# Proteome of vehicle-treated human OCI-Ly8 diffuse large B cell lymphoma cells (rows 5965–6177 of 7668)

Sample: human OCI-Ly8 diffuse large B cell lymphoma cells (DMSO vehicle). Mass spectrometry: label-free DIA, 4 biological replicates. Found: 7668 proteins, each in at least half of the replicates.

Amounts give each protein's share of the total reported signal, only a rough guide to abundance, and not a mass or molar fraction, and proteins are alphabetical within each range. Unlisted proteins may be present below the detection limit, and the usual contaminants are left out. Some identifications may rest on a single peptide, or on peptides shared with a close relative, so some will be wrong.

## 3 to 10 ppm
ABHD5 1-acylglycerol-3-phosphate O-acyltransferase ABHD5
ACY1 Aminoacylase-1
AGGF1 Angiogenic factor with G patch and FHA domains 1
AIRIM AFG2-interacting ribosome maturation factor
ALG9 Alpha-1,2-mannosyltransferase ALG9
AMD1 S-adenosylmethionine decarboxylase proenzyme
AP1S2 AP-1 complex subunit sigma-2
AP3S2 AP-3 complex subunit sigma-2
ARNT Aryl hydrocarbon receptor nuclear translocator
ATF6 Cyclic AMP-dependent transcription factor ATF-6 alpha
ATG16L1 Autophagy-related protein 16-1
ATG2A Autophagy-related protein 2 homolog A
ATP11B Phospholipid-transporting ATPase IF
B3GALT6 Beta-1,3-galactosyltransferase 6
BANP Protein BANP
BCKDHB 2-oxoisovalerate dehydrogenase subunit beta, mitochondrial
BLOC1S2 Biogenesis of lysosome-related organelles complex 1 subunit 2
BLTP3B Bridge-like lipid transfer protein family member 3B
BMI1/PCGF2 Polycomb complex protein BMI-1
BNIP3L BCL2/adenovirus E1B 19 kDa protein-interacting protein 3-like
C16orf87 UPF0547 protein C16orf87
C1orf198 Uncharacterized protein C1orf198
C2orf69 Mitochondrial protein C2orf69
CACUL1 CDK2-associated and cullin domain-containing protein 1
CAND2 Cullin-associated NEDD8-dissociated protein 2
CANT1 Soluble calcium-activated nucleotidase 1
CASTOR2 Cytosolic arginine sensor for mTORC1 subunit 2
CBLB E3 ubiquitin-protein ligase CBL-B
CCDC82 Coiled-coil domain-containing protein 82
CCDC90B Coiled-coil domain-containing protein 90B, mitochondrial
CCNL2 Cyclin-L2
CCNY Cyclin-Y
CD82 CD82 antigen
CD99 CD99 antigen
CFAP97 Cilia- and flagella-associated protein 97
CHST2 Carbohydrate sulfotransferase 2
CIB1 Calcium and integrin-binding protein 1
CKAP2L Cytoskeleton-associated protein 2-like
CNST Consortin
COMMD10 COMM domain-containing protein 10
COMTD1 Catechol O-methyltransferase domain-containing protein 1
COPRS Coordinator of PRMT5 and differentiation stimulator
CROT Peroxisomal carnitine O-octanoyltransferase
DGCR2 Integral membrane protein DGCR2/IDD
DHRS11 Dehydrogenase/reductase SDR family member 11
DNAJC30 DnaJ homolog subfamily C member 30, mitochondrial
DPH7 Diphthine methyltransferase
DUSP22 Dual specificity protein phosphatase 22
EHBP1 EH domain-binding protein 1
EMC4 ER membrane protein complex subunit 4
EPHX1 Epoxide hydrolase 1
ERF ETS domain-containing transcription factor ERF
EXTL2 Exostosin-like 2
FANCG Fanconi anemia group G protein
FBXO11 F-box only protein 11
FEM1B Protein fem-1 homolog B
FN1 Fibronectin
FOXO1 Forkhead box protein O1
GCC1 GRIP and coiled-coil domain-containing protein 1
GFER FAD-linked sulfhydryl oxidase ALR
GIMAP2 GTPase IMAP family member 2
GLT8D1 Glycosyltransferase 8 domain-containing protein 1
GPATCH2 G patch domain-containing protein 2
GPR180 Integral membrane protein GPR180
GTF3A Transcription factor IIIA
HASPIN Serine/threonine-protein kinase haspin
HECTD4 Probable E3 ubiquitin-protein ligase HECTD4
HIP1 Huntingtin-interacting protein 1
HLCS Biotin--protein ligase
HSP90AA5P Putative heat shock protein HSP 90-alpha A5
IFIT2 Interferon-induced protein with tetratricopeptide repeats 2
IFNGR2 Interferon gamma receptor 2
INPP4A Inositol polyphosphate-4-phosphatase type I A
IPPK Inositol-pentakisphosphate 2-kinase
JMJD4 2-oxoglutarate and iron-dependent oxygenase JMJD4
KBTBD6 Kelch repeat and BTB domain-containing protein 6
KBTBD7/KBTBD6 Kelch repeat and BTB domain-containing protein 7
KDM5C/KDM5D Lysine-specific demethylase 5C
KNL1 Outer kinetochore KNL1 complex subunit KNL1
L3HYPDH Trans-3-hydroxy-L-proline dehydratase
LENG1 Leukocyte receptor cluster member 1
LIAT1 Protein LIAT1
LMBR1 Limb region 1 protein homolog
MAD2L1BP MAD2L1-binding protein
MAF1 Repressor of RNA polymerase III transcription MAF1 homolog
MAP3K1 Mitogen-activated protein kinase kinase kinase 1
MCM9 DNA helicase MCM9
MEA1 Male-enhanced antigen 1
MINK1 Misshapen-like kinase 1
MLKL Mixed lineage kinase domain-like protein
MMS22L Protein MMS22-like
MON1A Vacuolar fusion protein MON1 homolog A
MRPS18C Small ribosomal subunit protein bS18m
MRS2 Magnesium transporter MRS2 homolog, mitochondrial
MTFR1 Mitochondrial fission regulator 1
MTFR1L Mitochondrial fission regulator 1-like
MX2 Interferon-induced GTP-binding protein Mx2
MYORG Myogenesis-regulating glycosidase
NAAA N-acylethanolamine-hydrolyzing acid amidase
NCOA6 Nuclear receptor coactivator 6
NEIL1 Endonuclease 8-like 1
NEK4 Serine/threonine-protein kinase Nek4
NFIA Nuclear factor 1 A-type
NFX1 Transcriptional repressor NF-X1
NGRN Neugrin
NRM Nurim
NRSN2 Neurensin-2
NSUN7 Putative methyltransferase NSUN7
NT5C 5'(3')-deoxyribonucleotidase, cytosolic type
NTAQ1 Protein N-terminal glutamine amidohydrolase
ODF2 Outer dense fiber protein 2
PARS2 Probable proline--tRNA ligase, mitochondrial
PDE4D 3',5'-cyclic-AMP phosphodiesterase 4D
PDRG1 p53 and DNA damage-regulated protein 1
PFKFB4 6-phosphofructo-2-kinase/fructose-2,6-bisphosphatase 4
PHACTR4 Phosphatase and actin regulator 4
PIK3R2 Phosphatidylinositol 3-kinase regulatory subunit beta
PIP5K1C Phosphatidylinositol 4-phosphate 5-kinase type-1 gamma
PITPNM1 Membrane-associated phosphatidylinositol transfer protein 1
PLEKHO2 Pleckstrin homology domain-containing family O member 2
PLXNA1 Plexin-A1
POLG2 DNA polymerase subunit gamma-2
POLR3G DNA-directed RNA polymerase III subunit RPC7
POP5 Ribonuclease P/MRP protein subunit POP5
PPP1R13B Apoptosis-stimulating of p53 protein 1
PRKCE Protein kinase C epsilon type
PSMC3IP Homologous-pairing protein 2 homolog
PSMG4 Proteasome assembly chaperone 4
PTOV1 Prostate tumor-overexpressed gene 1 protein
PTPN12 Tyrosine-protein phosphatase non-receptor type 12
RAB6C Ras-related protein Rab-6C
RAD51D DNA repair protein RAD51 homolog 4
RAD54L2 Helicase ARIP4
RASA1 Ras GTPase-activating protein 1
RCAN3 Calcipressin-3
RCBTB2 RCC1 and BTB domain-containing protein 2
REXO1 RNA exonuclease 1 homolog
RPS6KA5 Ribosomal protein S6 kinase alpha-5
RPUSD1 RNA pseudouridylate synthase domain-containing protein 1
RTTN Rotatin
SAC3D1 SAC3 domain-containing protein 1
SDR39U1 Epimerase family protein SDR39U1
SEC22A Vesicle-trafficking protein SEC22a
SESTD1 SEC14 domain and spectrin repeat-containing protein 1
SLC29A3 Equilibrative nucleoside transporter 3
SLC30A1 Proton-coupled zinc antiporter SLC30A1
SLC35E1 Solute carrier family 35 member E1
SLC37A4 Glucose-6-phosphate exchanger SLC37A4
SPG11 Spatacsin
SSBP4 Single-stranded DNA-binding protein 4
STRADA STE20-related kinase adapter protein alpha
SUSD6 Sushi domain-containing protein 6
TBCK TBC domain-containing protein kinase-like protein
TCEANC2 Transcription elongation factor A N-terminal and central domain-containing protein 2
TCP11L1 T-complex protein 11-like protein 1
TEFM Transcription elongation factor, mitochondrial
TLE4 Transducin-like enhancer protein 4
TRADD Tumor necrosis factor receptor type 1-associated DEATH domain protein
TTC19 Tetratricopeptide repeat protein 19, mitochondrial
TTPAL Alpha-tocopherol transfer protein-like
UBOX5 RING finger protein 37
UCK1 Uridine-cytidine kinase 1
UNC119 Protein unc-119 homolog A
UQCR11 Cytochrome b-c1 complex subunit 10
USP1 Ubiquitin carboxyl-terminal hydrolase 1
USP33 Ubiquitin carboxyl-terminal hydrolase 33
USP37 Ubiquitin carboxyl-terminal hydrolase 37
VIM Vimentin
VMP1 Vacuole membrane protein 1
VPS37C Vacuolar protein sorting-associated protein 37C
WWC3 Protein WWC3
XPA DNA repair protein complementing XP-A cells
ZBTB40 Zinc finger and BTB domain-containing protein 40
ZC4H2 Zinc finger C4H2 domain-containing protein
ZFYVE19 Abscission/NoCut checkpoint regulator
ZNF131 Zinc finger protein 131

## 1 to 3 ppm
BRCA1 Breast cancer type 1 susceptibility protein
BTN2A1 Butyrophilin subfamily 2 member A1
CLSTN1 Calsyntenin-1
ERO1B ERO1-like protein beta
FANCM Fanconi anemia group M protein
FBXL19 F-box/LRR-repeat protein 19
FER Tyrosine-protein kinase Fer
GAMT Guanidinoacetate N-methyltransferase
H1-2 Histone H1.2
HOXB4/HOXC4 Homeobox protein Hox-B4
KLHL18 Kelch-like protein 18
KLHL36 Kelch-like protein 36
KLHL6 Kelch-like protein 6
LMNA Prelamin-A/C
MIER3 Mesoderm induction early response protein 3
MND1 Meiotic nuclear division protein 1 homolog
MRTFA Myocardin-related transcription factor A
NTAN1 Protein N-terminal asparagine amidohydrolase
PIGU GPI-anchor transamidase component PIGU
PLA2G7 Platelet-activating factor acetylhydrolase
PTGR3 Prostaglandin reductase 3
PXMP4 Peroxisomal membrane protein 4
RAI1 Retinoic acid-induced protein 1
RERE Arginine-glutamic acid dipeptide repeats protein
RIPK3 Receptor-interacting serine/threonine-protein kinase 3
RUSF1 RUS family member 1
SCARB2 Lysosome membrane protein 2
SH3TC1 SH3 domain and tetratricopeptide repeat-containing protein 1
SHQ1 Protein SHQ1 homolog
SLC49A4 Solute carrier family 49 member 4
TNFRSF10B Tumor necrosis factor receptor superfamily member 10B
TRPC4/TRPC5 Short transient receptor potential channel 4
TSC22D2 TSC22 domain family protein 2
VGLL4 Transcription cofactor vestigial-like protein 4
YAE1 Protein YAE1 homolog
ZDHHC3 Palmitoyltransferase ZDHHC3
ZSCAN18 Zinc finger and SCAN domain-containing protein 18